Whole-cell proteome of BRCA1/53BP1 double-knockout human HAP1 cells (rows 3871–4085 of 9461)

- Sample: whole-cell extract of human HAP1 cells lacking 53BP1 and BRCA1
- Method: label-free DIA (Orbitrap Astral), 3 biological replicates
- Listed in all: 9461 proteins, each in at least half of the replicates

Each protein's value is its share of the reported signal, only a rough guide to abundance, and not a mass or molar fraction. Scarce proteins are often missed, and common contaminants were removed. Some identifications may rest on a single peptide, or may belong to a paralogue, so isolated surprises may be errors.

TATA-binding protein-associated factor 172 (BTAF1) [O14981]: 17 ppm; Putative ATP-dependent DNA helicase DDX11-like protein 8 (DDX11L8) [A8MPP1]: 17 ppm; Dynein axonemal assembly factor 10 (DNAAF10) [Q96MX6]: 17 ppm; Probable arginine--tRNA ligase, mitochondrial (RARS2) [Q5T160]: 17 ppm; Abl interactor 2 (ABI2) [Q9NYB9]: 17 ppm; Lysine-rich nucleolar protein 1 (KNOP1) [Q1ED39]: 17 ppm; Zinc finger C3HC-type protein 1 (ZC3HC1) [Q86WB0]: 17 ppm; Ferroptosis suppressor protein 1 (AIFM2) [Q9BRQ8]: 17 ppm; Protein timeless homolog (TIMELESS) [Q9UNS1]: 17 ppm; Sp110 nuclear body protein (SP110) [Q9HB58]: 17 ppm; Mitochondrial import inner membrane translocase subunit Tim21 (TIMM21) [Q9BVV7]: 17 ppm; Protein FAM76B (FAM76B) [Q5HYJ3]: 17 ppm; Pentatricopeptide repeat-containing protein 1, mitochondrial (PTCD1) [O75127]: 17 ppm; Golgi-associated PDZ and coiled-coil motif-containing protein (GOPC) [Q9HD26]: 17 ppm; Kinesin-like protein KIF16B (KIF16B) [Q96L93]: 17 ppm; ATP-dependent RNA helicase DHX33 (DHX33) [Q9H6R0]: 17 ppm; Tapasin (TAPBP) [O15533]: 17 ppm; Eukaryotic translation initiation factor 2D (EIF2D) [P41214]: 17 ppm; Phosphatidylinositol 3-kinase catalytic subunit type 3 (PIK3C3) [Q8NEB9]: 17 ppm; Breast cancer metastasis-suppressor 1-like protein (BRMS1L) [Q5PSV4]: 17 ppm; Serine/threonine-protein phosphatase 2A 55 kDa regulatory subunit B delta isoform (PPP2R2D) [Q66LE6]: 17 ppm; Galactosylgalactosylxylosylprotein 3-beta-glucuronosyltransferase 3 (B3GAT3) [O94766]: 17 ppm; Prefoldin subunit 6 (PFDN6) [O15212]: 17 ppm; Epsin-2 (EPN2) [O95208]: 17 ppm; Uveal autoantigen with coiled-coil domains and ankyrin repeats (UACA) [Q9BZF9]: 17 ppm; 3-mercaptopyruvate sulfurtransferase (MPST) [P25325]: 17 ppm; Histone-lysine N-methyltransferase NSD2 (NSD2) [O96028]: 17 ppm; Nuclear factor NF-kappa-B p105 subunit (NFKB1) [P19838]: 17 ppm; Rho-related GTP-binding protein RhoF (RHOF) [Q9HBH0]: 16 ppm.
Calcium-transporting ATPase type 2C member 1 (ATP2C1) [P98194]: 16 ppm; SHC SH2 domain-binding protein 1 (SHCBP1) [Q8NEM2]: 16 ppm; Phosphatidylinositol 3,4,5-trisphosphate 5-phosphatase 2 (INPPL1) [O15357]: 16 ppm; Phosphatidylglycerophosphatase and protein-tyrosine phosphatase 1 (PTPMT1) [Q8WUK0]: 16 ppm; Ermin (ERMN) [Q8TAM6]: 16 ppm; Nucleotide exchange factor SIL1 (SIL1) [Q9H173]: 16 ppm; rRNA methyltransferase 3, mitochondrial (MRM3) [Q9HC36]: 16 ppm; Threonine synthase-like 1 (THNSL1) [Q8IYQ7]: 16 ppm; Cationic amino acid transporter 2 (SLC7A2/SLC7A1) [P52569]: 16 ppm; Transcription factor SPT20 homolog (SUPT20H) [Q8NEM7]: 16 ppm; Ankyrin-2 (ANK2/AFG3L2) [Q01484]: 16 ppm; Large ribosomal subunit protein mL53 (MRPL53) [Q96EL3]: 16 ppm; Microtubule-actin cross-linking factor 1, isoforms 1/2/3/4/5 (MACF1) [Q9UPN3]: 16 ppm; Serine incorporator 5 (SERINC5) [Q86VE9]: 16 ppm; S1 RNA-binding domain-containing protein 1 (SRBD1) [Q8N5C6]: 16 ppm; Ras-related protein Rab-27A (RAB27A) [P51159]: 16 ppm; Vacuolar-sorting protein SNF8 (SNF8) [Q96H20]: 16 ppm; AMP deaminase 2 (AMPD2) [Q01433]: 16 ppm; Maleylacetoacetate isomerase (GSTZ1) [O43708]: 16 ppm; Phosphatidate cytidylyltransferase, mitochondrial (TAMM41) [Q96BW9]: 16 ppm; Synaptophysin-like protein 1 (SYPL1) [Q16563]: 16 ppm; DNA repair protein RAD51 homolog 3 (RAD51C) [O43502]: 16 ppm; Intraflagellar transport protein 172 homolog (IFT172) [Q9UG01]: 16 ppm; Testin (TES) [Q9UGI8]: 16 ppm; Ran-binding protein 6 (RANBP6) [O60518]: 16 ppm; Ras GTPase-activating-like protein IQGAP3 (IQGAP3) [Q86VI3]: 16 ppm; Ubiquitin carboxyl-terminal hydrolase 4 (USP4/USP11) [Q13107]: 16 ppm; Atypical kinase COQ8A, mitochondrial (COQ8A) [Q8NI60]: 16 ppm; DDB1- and CUL4-associated factor 11 (DCAF11) [Q8TEB1]: 16 ppm.
Endonuclease III-like protein 1 (NTHL1) [P78549]: 16 ppm; Serine/Arginine-related protein 53 (RSRC1) [Q96IZ7]: 16 ppm; Interferon-induced protein with tetratricopeptide repeats 5 (IFIT5) [Q13325]: 16 ppm; Copper chaperone for superoxide dismutase (CCS) [O14618]: 16 ppm; E3 ubiquitin-protein ligase NEDD4-like (NEDD4L) [Q96PU5]: 16 ppm; Protein unc-119 homolog A (UNC119/UNC119B) [Q13432]: 16 ppm; NADH dehydrogenase [ubiquinone] 1 subunit C2 (NDUFC2) [O95298]: 16 ppm; Pleckstrin homology domain-containing family G member 3 (PLEKHG3) [A1L390]: 16 ppm; Golgi phosphoprotein 3-like (GOLPH3L) [Q9H4A5]: 16 ppm; Nibrin (NBN) [O60934]: 16 ppm; Geranylgeranyl transferase type-1 subunit beta (PGGT1B) [P53609]: 16 ppm; Nucleosome-remodeling factor subunit BPTF (BPTF) [Q12830]: 16 ppm; F-box-like/WD repeat-containing protein TBL1X (TBL1X) [O60907]: 16 ppm; Ferredoxin-fold anticodon-binding domain-containing protein 1 (FDXACB1) [Q9BRP7]: 16 ppm; MOB-like protein phocein (MOB4) [Q9Y3A3]: 16 ppm; Ganglioside-induced differentiation-associated protein 1 (GDAP1) [Q8TB36]: 16 ppm; Ergosterol biosynthetic protein 28 homolog (ERG28) [Q9UKR5]: 16 ppm; Semaphorin-6B (SEMA6B) [Q9H3T3]: 16 ppm; Threonylcarbamoyladenosine tRNA methylthiotransferase (CDKAL1) [Q5VV42]: 16 ppm; SLIT-ROBO Rho GTPase-activating protein 2 (SRGAP2) [O75044]: 16 ppm; BolA-like protein 3 (BOLA3) [Q53S33]: 16 ppm; Rho GTPase-activating protein 18 (ARHGAP18) [Q8N392]: 16 ppm; NHS-like protein 1 (NHSL1) [Q5SYE7]: 16 ppm; Inactive phospholipase C-like protein 2 (PLCL2) [Q9UPR0]: 16 ppm; Programmed cell death protein 2 (PDCD2) [Q16342]: 16 ppm; Actin-related protein 6 (ACTR6) [Q9GZN1]: 16 ppm; GPI-anchor transamidase component GPAA1 (GPAA1) [O43292]: 16 ppm; 5'-3' exoribonuclease 1 (XRN1) [Q8IZH2]: 16 ppm; Complex I assembly factor TIMMDC1, mitochondrial (TIMMDC1) [Q9NPL8]: 16 ppm.
Equilibrative nucleoside transporter 2 (SLC29A2) [Q14542]: 16 ppm; Unconventional myosin-Va (MYO5A) [Q9Y4I1]: 16 ppm; STAM-binding protein (STAMBP) [O95630]: 16 ppm; Sororin (CDCA5) [Q96FF9]: 16 ppm; Prostamide/prostaglandin F synthase (PRXL2B) [Q8TBF2]: 16 ppm; Mediator of RNA polymerase II transcription subunit 24 (MED24) [O75448]: 16 ppm; U3 small nucleolar RNA-associated protein 25 homolog (UTP25) [Q68CQ4]: 16 ppm; ATP-dependent RNA helicase DDX55 (DDX55) [Q8NHQ9]: 16 ppm; Angio-associated migratory cell protein (AAMP) [Q13685]: 16 ppm; Protein TASOR (TASOR) [Q9UK61]: 16 ppm; Carbohydrate sulfotransferase 14 (CHST14) [Q8NCH0]: 16 ppm; E3 SUMO-protein ligase ZBED1 (ZBED1) [O96006]: 16 ppm; ATR-interacting protein (ATRIP) [Q8WXE1]: 16 ppm; Transcription elongation factor A protein-like 3 (TCEAL3) [Q969E4]: 16 ppm; Rab11 family-interacting protein 1 (RAB11FIP1/RAB11FIP2) [Q6WKZ4]: 16 ppm; Interleukin-1 receptor-associated kinase 1 (IRAK1) [P51617]: 16 ppm; Protein ENL (MLLT1) [Q03111]: 16 ppm; CAP-Gly domain-containing linker protein 1 (CLIP1) [P30622]: 16 ppm; E3 ubiquitin-protein ligase ARIH2 (ARIH2) [O95376]: 16 ppm; F-box only protein 7 (FBXO7) [Q9Y3I1]: 16 ppm; Phosphorylase b kinase gamma catalytic chain, liver/testis isoform (PHKG2) [P15735]: 16 ppm; Protein ecdysoneless homolog (ECD) [O95905]: 16 ppm; Mitochondrial carnitine/acylcarnitine carrier protein (SLC25A20) [O43772]: 16 ppm; Deaminated glutathione amidase (NIT1) [Q86X76]: 16 ppm; Ubiquitin-associated domain-containing protein 1 (UBAC1) [Q9BSL1]: 16 ppm; E3 ubiquitin-protein ligase AMFR (AMFR) [Q9UKV5]: 16 ppm; Zinc finger MYM-type protein 3 (ZMYM3) [Q14202]: 16 ppm; Coiled-coil domain-containing protein 91 (CCDC91) [Q7Z6B0]: 16 ppm; Regulator of nonsense transcripts 2 (UPF2) [Q9HAU5]: 16 ppm.
Paxillin (PXN) [P49023]: 16 ppm; SH3 domain-binding protein 4 (SH3BP4) [Q9P0V3]: 16 ppm; TNF receptor-associated factor 2 (TRAF2) [Q12933]: 16 ppm; Alanine aminotransferase 2 (GPT2) [Q8TD30]: 16 ppm; Protein O-mannose kinase (POMK) [Q9H5K3]: 16 ppm; Cilia- and flagella-associated protein 298 (CFAP298) [P57076]: 16 ppm; Glycosyltransferase 8 domain-containing protein 1 (GLT8D1) [Q68CQ7]: 16 ppm; E3 ubiquitin-protein ligase RBX1 (RBX1) [P62877]: 16 ppm; Exocyst complex component 7 (EXOC7) [Q9UPT5]: 16 ppm; Protein arginine methyltransferase NDUFAF7, mitochondrial (NDUFAF7) [Q7L592]: 16 ppm; Negative elongation factor E (NELFE) [P18615]: 16 ppm; Bridge-like lipid transfer protein family member 1 (BLTP1) [Q2LD37]: 16 ppm; Intersectin-1 (ITSN1/ITSN2) [Q15811]: 16 ppm; Inositol polyphosphate 5-phosphatase K (INPP5K) [Q9BT40]: 16 ppm; Retinol dehydrogenase 10 (RDH10) [Q8IZV5]: 16 ppm; DNA topoisomerase 2-binding protein 1 (TOPBP1) [Q92547]: 16 ppm; Mitochondrial transcription rescue factor 1 (MTRES1) [Q9P0P8]: 16 ppm; Coiled-coil domain-containing protein 134 (CCDC134) [Q9H6E4]: 16 ppm; RING finger protein 214 (RNF214) [Q8ND24]: 16 ppm; Transforming growth factor beta-1 proprotein (TGFB1) [P01137]: 16 ppm; Protein FAM117B (FAM117B) [Q6P1L5]: 16 ppm; Zinc finger matrin-type protein 2 (ZMAT2) [Q96NC0]: 16 ppm; Splicing factor, suppressor of white-apricot homolog (SFSWAP) [Q12872]: 16 ppm; Inositol-trisphosphate 3-kinase B (ITPKB/ITPKA) [P27987]: 16 ppm; PHD finger protein 3 (PHF3) [Q92576]: 15 ppm; E3 ubiquitin-protein ligase RNF181 (RNF181) [Q9P0P0]: 15 ppm; Large ribosomal subunit protein mL51 (MRPL51) [Q4U2R6]: 15 ppm; RNA-binding protein 34 (RBM34) [P42696]: 15 ppm; RNA-binding protein with multiple splicing (RBPMS) [Q93062]: 15 ppm.
THAP domain-containing protein 11 (THAP11) [Q96EK4]: 15 ppm; Ubiquitin carboxyl-terminal hydrolase 15 (USP15) [Q9Y4E8]: 15 ppm; Ras-related protein Rab-12 (RAB12) [Q6IQ22]: 15 ppm; Pericentriolar material 1 protein (PCM1) [Q15154]: 15 ppm; Ethanolamine kinase 1 (ETNK1) [Q9HBU6]: 15 ppm; Antigen peptide transporter 1 (TAP1) [Q03518]: 15 ppm; Wings apart-like protein homolog (WAPL) [Q7Z5K2]: 15 ppm; Poly [ADP-ribose] polymerase 2 (PARP2) [Q9UGN5]: 15 ppm; ERI1 exoribonuclease 3 (ERI3) [O43414]: 15 ppm; Protein Hook homolog 3 (HOOK3) [Q86VS8]: 15 ppm; Serine/threonine-protein kinase MARK1 (MARK1) [Q9P0L2]: 15 ppm; Endoplasmic reticulum junction formation protein lunapark (LNPK) [Q9C0E8]: 15 ppm; Sal-like protein 3 (SALL3/SALL1/SALL2) [Q9BXA9]: 15 ppm; Vesicle transport protein SEC20 (BNIP1) [Q12981]: 15 ppm; Mitochondrial thiamine pyrophosphate carrier (SLC25A19) [Q9HC21]: 15 ppm; Lactadherin (MFGE8) [Q08431]: 15 ppm; Transmembrane protein 11, mitochondrial (TMEM11) [P17152]: 15 ppm; Integrator complex subunit 1 (INTS1) [Q8N201]: 15 ppm; ASNSD1 upstream open reading frame protein (ASDURF) [L0R819]: 15 ppm; Neogenin (NEO1) [Q92859]: 15 ppm; Serine/threonine-protein phosphatase 6 regulatory ankyrin repeat subunit A (ANKRD28) [O15084]: 15 ppm; Protein TANC2 (TANC2) [Q9HCD6]: 15 ppm; Vacuolar protein sorting-associated protein 33A (VPS33A) [Q96AX1]: 15 ppm; 2-oxoisovalerate dehydrogenase subunit alpha, mitochondrial (BCKDHA) [P12694]: 15 ppm; Xaa-Pro aminopeptidase 3 (XPNPEP3) [Q9NQH7]: 15 ppm; Peptidyl-prolyl cis-trans isomerase G (PPIG) [Q13427]: 15 ppm; Tripartite motif-containing protein 26 (TRIM26) [Q12899]: 15 ppm; Sodium-dependent phosphate transporter 1 (SLC20A1) [Q8WUM9]: 15 ppm; Mothers against decapentaplegic homolog 5 (SMAD5/SMAD1) [Q99717]: 15 ppm.
Zinc transporter 7 (SLC30A7) [Q8NEW0]: 15 ppm; APC membrane recruitment protein 1 (AMER1) [Q5JTC6]: 15 ppm; Nuclear factor 1 C-type (NFIC/NFIX/NFIB/…) [P08651]: 15 ppm; Mitotic spindle assembly checkpoint protein MAD1 (MAD1L1) [Q9Y6D9]: 15 ppm; Synaptotagmin-like protein 4 (SYTL4) [Q96C24]: 15 ppm; Tropomodulin-2 (TMOD2) [Q9NZR1]: 15 ppm; Trafficking protein particle complex subunit 2 (TRAPPC2/TRAPPC2B) [P0DI81]: 15 ppm; Zinc finger protein 444 (ZNF444) [Q8N0Y2]: 15 ppm; Dynein light chain Tctex-type 3 (DYNLT3) [P51808]: 15 ppm; Mediator of RNA polymerase II transcription subunit 4 (MED4) [Q9NPJ6]: 15 ppm; TBC1 domain family member 13 (TBC1D13) [Q9NVG8]: 15 ppm; Tetratricopeptide repeat protein 21B (TTC21B) [Q7Z4L5]: 15 ppm; Trafficking protein particle complex subunit 13 (TRAPPC13) [A5PLN9]: 15 ppm; Histone-lysine N-methyltransferase EHMT2 (EHMT2) [Q96KQ7]: 15 ppm; Kinetochore protein Nuf2 (NUF2) [Q9BZD4]: 15 ppm; Chloride channel CLIC-like protein 1 (CLCC1) [Q96S66]: 15 ppm; Thiopurine S-methyltransferase (TPMT) [P51580]: 15 ppm; Refilin-B (RFLNB) [Q8N5W9]: 15 ppm; Alpha-catulin (CTNNAL1) [Q9UBT7]: 15 ppm; BRISC and BRCA1-A complex member 1 (BABAM1) [Q9NWV8]: 15 ppm; Anoctamin-6 (ANO6) [Q4KMQ2]: 15 ppm; EPM2A-interacting protein 1 (EPM2AIP1) [Q7L775]: 15 ppm; RISC-loading complex subunit TARBP2 (TARBP2) [Q15633]: 15 ppm; NPC intracellular cholesterol transporter 1 (NPC1) [O15118]: 15 ppm; Golgi SNAP receptor complex member 1 (GOSR1) [O95249]: 15 ppm; Trimeric intracellular cation channel type B (TMEM38B) [Q9NVV0]: 15 ppm; Autophagy-related protein 9A (ATG9A) [Q7Z3C6]: 15 ppm; Coiled-coil and C2 domain-containing protein 1A (CC2D1A) [Q6P1N0]: 15 ppm; Large ribosomal subunit protein bL12m (MRPL12) [P52815]: 15 ppm.
Dynactin subunit 6 (DCTN6) [O00399]: 15 ppm; Endophilin-A3 (SH3GL3) [Q99963]: 15 ppm; Tissue alpha-L-fucosidase (FUCA1) [P04066]: 15 ppm; Ral GTPase-activating protein subunit beta (RALGAPB) [Q86X10]: 15 ppm; Guanine nucleotide-binding protein subunit beta-like protein 1 (GNB1L) [Q9BYB4]: 15 ppm; Cytosolic endo-beta-N-acetylglucosaminidase (ENGASE) [Q8NFI3]: 15 ppm; Krueppel-like factor 16 (KLF16) [Q9BXK1]: 15 ppm; LIM domain only protein 7 (LMO7) [Q8WWI1]: 15 ppm; Protein Churchill (CHURC1) [Q8WUH1]: 15 ppm; Volume-regulated anion channel subunit LRRC8D (LRRC8D) [Q7L1W4]: 15 ppm; Nuclear transcription factor Y subunit alpha (NFYA) [P23511]: 15 ppm; Zinc finger MIZ domain-containing protein 2 (ZMIZ2/ZMIZ1) [Q8NF64]: 15 ppm.